## Mus musculus Ints8 (Integrator complex subunit 8) [Q80V86]

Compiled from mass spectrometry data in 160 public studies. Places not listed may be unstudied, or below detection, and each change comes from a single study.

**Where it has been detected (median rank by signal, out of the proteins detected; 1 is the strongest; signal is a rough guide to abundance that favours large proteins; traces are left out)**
- embryo head: rank 1800 of 7400 (1 study)
- ML-1 cells: rank 2000 of 7000 (1 study)
- hepatoma cells: rank 2400 of 8600 (1 study)
- B cells: rank 2200 of 6800 (2 studies, 1400 to 3100)
- forebrain excitatory neurons: rank 2000 of 4700 (1 study)
- activated B cells: rank 2700 of 7800 (2 studies, 2600 to 2700)
- 1-cell embryo: rank 1500 of 2500 (1 study)
- somites: rank 2800 of 7500 (1 study)
- B16-F10 cells: rank 2800 of 7400 (1 study)
- γδT17 cells: rank 2600 of 6100 (1 study)
- gastruloids: rank 2500 of 5500 (1 study)
- anterior presomitic mesoderm: rank 2900 of 7500 (1 study)
- MutuDC cells: rank 2700 of 6400 (1 study)
- embryo: rank 2600 of 5700 (1 study)
- spleen B cells: rank 2700 of 5900 (2 studies, 2600 to 2900)
- spermatogonia: rank 2800 of 5900 (2 studies, 2200 to 3300)
- CD8+ T cells: rank 3000 of 6800 (9 studies, middle half 2800 to 4000)
- head: rank 2800 of 5800 (1 study)
- primary neurons: rank 3500 of 9200 (1 study)
- MH22a cells: rank 2900 of 6300 (1 study)
- CD4+ T cells: rank 3100 of 7100 (6 studies, 2400 to 3600)
- posterior presomitic mesoderm: rank 3200 of 7400 (1 study)
- lymph node T cells: rank 3100 of 7000 (1 study)
- C2C12 cells: rank 2900 of 6100 (2 studies, 2800 to 3100)
- CGR8 cells: rank 2900 of 6000 (1 study)
- bone marrow inflammatory monocytes: rank 3100 of 6700 (1 study)
- spermatocytes: rank 3200 of 7000 (1 study)
- glomeruli: rank 3800 of 9700 (1 study)
- neocortex: rank 2800 of 5100 (1 study)
- MEF cells: rank 2700 of 5100 (1 study)
- Pfa1 cells: rank 2500 of 4100 (1 study)
- T cells: rank 3200 of 6800 (2 studies, 3000 to 3300)
- LLC cells: rank 2900 of 5500 (1 study)
- B16 cells: rank 2900 of 5600 (1 study)
- activated splenocytes: rank 2800 of 5000 (1 study)
- embryonic stem cells: rank 3000 of 5300 (15 studies, middle half 2500 to 3200)
- NIH-3T3 cells: rank 3300 of 6800 (2 studies, 3100 to 3600)
- marginal zone B cells: rank 2900 of 4900 (1 study)
- splenic marginal zone B cells: rank 2900 of 4900 (1 study)
- colon epithelial cells: rank 3200 of 6200 (2 studies, 3000 to 3400)
- cytotoxic T cells: rank 3300 of 6600 (5 studies, 2600 to 3700)
- MIN6 cells: rank 3800 of 8300 (1 study)
- blood progenitor cells: rank 3800 of 8300 (1 study)
- mIMCD3 cells: rank 3100 of 5400 (1 study)
- forebrain: rank 3700 of 7600 (1 study)
- colon: rank 4100 of 9400 (2 studies, 4000 to 4200)
- bone marrow: rank 3700 of 7600 (2 studies, 3400 to 3900)
- hepatocytes: rank 3700 of 7700 (2 studies, 3700 to 3800)
- bone marrow-derived macrophages: rank 3800 of 7800 (1 study)
- naive CD8+ T cells: rank 3000 of 4700 (2 studies, 2700 to 3300)
- hematopoietic progenitor cells: rank 3500 of 6600 (1 study)
- iKras PDAC cells: rank 3100 of 5100 (1 study)
- preCFU-E bone marrow progenitors: rank 3000 of 4400 (1 study)
- blastocyst: rank 2900 of 4200 (1 study)
- round spermatids: rank 3500 of 6100 (2 studies)
- natural killer cells: rank 3100 of 4600 (1 study)
- lung fibroblasts: rank 3800 of 7100 (1 study)
- cortical neurons (Mus musculus with West Nile virus): rank 3200 of 4800 (1 study)
- pancreatic islets: rank 4200 of 8400 (3 studies, 4100 to 5500)
- colon epithelium (Mus musculus with Citrobacter rodentium): rank 3600 of 6300 (1 study)
- spleen: rank 4000 of 7800 (6 studies, 3400 to 4900)
- pancreatic cancer cells: rank 3900 of 7100 (1 study)
- Th17 cells: rank 3600 of 6000 (1 study)
- pluripotent stem cells: rank 3900 of 7000 (1 study)
- neural retina: rank 3700 of 6200 (2 studies, 3600 to 3700)
- Ba/F3 cells: rank 3500 of 5700 (1 study)
- thymus: rank 4200 of 7900 (2 studies, 3900 to 4500)
- activated CD4+ T cells: rank 3300 of 4800 (1 study)
- embryonic fibroblasts: rank 4000 of 6900 (8 studies, middle half 3700 to 4100)
- Th2 cells: rank 4100 of 7200 (2 studies, 4000 to 4100)
- AML cells: rank 3600 of 5600 (1 study)
- podocytes: rank 4200 of 7400 (1 study)
- skin fibroblasts: rank 3600 of 5400 (1 study)
- immortalized macrophages: rank 3400 of 4900 (1 study)
- pancreatic epithelial cells: rank 3600 of 5400 (1 study)
- muscle stem cells: rank 4100 of 6900 (1 study)
- liver: rank 4200 of 7300 (11 studies, middle half 3300 to 4700)
- fibroblasts: rank 4000 of 6400 (2 studies, 2800 to 5100)
- ileum: rank 3900 of 6100 (1 study)
- testis: rank 4400 of 7800 (4 studies, 2400 to 5900)
- distal colon: rank 3900 of 6000 (1 study)
- microglia: rank 4300 of 7400 (3 studies, 4000 to 5400)
- lung adenocarcinoma cells: rank 3800 of 5500 (1 study)
- Hepa 1-6 cells: rank 4400 of 7800 (1 study)
- preosteoclasts: rank 3800 of 5600 (1 study)
- IMG microglial cells: rank 4500 of 7700 (2 studies, 4400 to 4700)
- ovary: rank 4600 of 7900 (1 study)
- proximal colon: rank 4000 of 5900 (1 study)
- lung: rank 4800 of 8200 (6 studies, 2700 to 6100)
- brain endothelial cells: rank 4500 of 7200 (1 study)
- spinal cord macrophages: rank 4900 of 8400 (1 study)
- kidney: rank 5200 of 9400 (2 studies, 5000 to 5400)
- kidney glomerulus: rank 5200 of 8800 (1 study)
- intestinal epithelial cells: rank 4900 of 7300 (1 study)
- spinal cord stem cell cultures: rank 5100 of 7700 (1 study)
- stomach: rank 5200 of 7700 (2 studies, 4900 to 5400)
- BV-2 cells: rank 5300 of 8100 (1 study)
- intestine: rank 5600 of 8000 (1 study)
- visceral adipose tissue: rank 5800 of 8700 (1 study)
- subcutaneous adipose tissue: rank 5800 of 8700 (1 study)
- striatum: rank 5900 of 8800 (1 study)
- brain: rank 6600 of 9900 (1 study)

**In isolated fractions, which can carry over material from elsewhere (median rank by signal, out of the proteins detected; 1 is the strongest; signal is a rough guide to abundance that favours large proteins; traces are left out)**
- C2C12 cells, nucleus: rank 420 of 5800 (1 study)
- mesothelial cells, cytosol: rank 680 of 2600 (1 study)
- embryonic stem cells, nuclear extract: rank 1000 of 3800 (1 study)
- embryonic stem cells, chromatin: rank 1700 of 7900 (1 study)
- pluripotent stem cells, chromatin: rank 1700 of 5600 (1 study)

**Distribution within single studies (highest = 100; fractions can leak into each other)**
- microglia 100, BV-2 cells 35, cultured microglia 23
- fractions of neural stem cells: nucleus 100, whole 35, cytosol 20

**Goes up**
- blastocyst vs full-grown oocyte [blastocysts from C57BL/6J female x PWK/PhJ male mice, cultured in vitro from 8-cell embryos vs full-grown oocytes of C57BL/6J female mice]: quantified only in Blastocyst (n=2)
- wild-type C. rodentium-attached cells (6 dpi) vs uninfected [EpCAM+ colonic epithelial cells sorted from distal colon of C57BL/6 mice]: 1.3× (n=3)
- CRM12 C. rodentium-attached cells (6 dpi) vs uninfected [EpCAM+ colonic epithelial cells sorted from distal colon of C57BL/6 mice]: 1.3× (n=3)
- Ndufs4 knockout vs non-targeting control [allograft tumors of mouse melanoma cells grown in C57BL/6 mice]: 1.4× (n=4)

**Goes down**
- Compound 27 Elovl1 inhibitor (5 days) vs vehicle [cytoplasmic fraction of bone marrow cells from INR leukemic mice co-cultured with bone marrow endothelial cells]: 1.8× (n=3)
- 4 weeks vs 1 week of age [brain of C57BL/6J mice]: 3× (n=9)
- Clpp knockout vs control, both with non-targeting siRNA [immortalized mouse embryonic fibroblasts]: quantified only in control (n=3)
- Lonp1 siRNA knockdown (48 h) vs non-targeting siRNA [immortalized mouse embryonic fibroblasts]: quantified only in control (n=3)
- Clpp knockout plus Lonp1 knockdown vs control [immortalized mouse embryonic fibroblasts]: quantified only in control (n=3)
- 6-AN/Cys@ZIF-8 (24 h) vs untreated [mouse Hepa1-6 hepatoma cells]: 1.5× (n=4)
- 4 weeks vs 1 week of age [kidney of C57BL/6J mice]: 2.4× (n=10)
- postnatal day 5 vs day 2 [oocytes isolated from mouse ovaries]: quantified only in P2 (n=6)

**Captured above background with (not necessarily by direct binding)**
- PROX1 pull-down vs IgG control, with benzonase [benzonase-treated chromatin immunoprecipitates from formaldehyde-crosslinked liver of C57BL/6N mice]: quantified only in PROX1 (n=4)

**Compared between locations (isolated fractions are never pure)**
- nucleus vs whole cell input [mouse neural stem cells]: 2.9× higher (n=4)
- nucleus vs cytosol [mouse neural stem cells]: 4.2× higher (n=4)